PSMD5 – 26S proteasome non-ATPase regulatory subunit 5 in Felis catus

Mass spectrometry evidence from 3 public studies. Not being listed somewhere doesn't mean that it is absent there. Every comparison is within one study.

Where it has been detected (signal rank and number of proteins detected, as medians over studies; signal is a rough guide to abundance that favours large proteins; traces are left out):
  renal medulla [no. 730 of 2400 (1 study)]
  oocytes [no. 890 of 3200 (1 study)]
  blood serum [no. 660 of 1600 (1 study)]
  renal cortex [no. 1000 of 2600 (1 study)]